## Danio rerio stat5b Signal transducer and activator of transcription [Q68SP2]

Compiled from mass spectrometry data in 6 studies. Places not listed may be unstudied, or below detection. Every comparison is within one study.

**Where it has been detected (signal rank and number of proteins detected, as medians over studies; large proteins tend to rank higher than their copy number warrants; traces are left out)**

sperm — #1700 of 4700 (1 study)
liver — #2300 of 5200 (1 study)
larval trunk — #2500 of 5700 (1 study)
atrium — #3000 of 5300 (1 study)
larva — #3500 of 6000 (1 study)
ventricle — #3200 of 5000 (1 study)
PAC2 cells — #4200 of 6400 (1 study)

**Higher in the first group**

day 28 (late stationary phase) vs day 4 (early exponential phase) — zebrafish PAC2 embryonic cell line cultured cells — 1.8x (n=3)
day 18 (early stationary phase) vs day 7 (mid-exponential phase) — zebrafish PAC2 embryonic cell line cultured cells — 1.8x (n=3)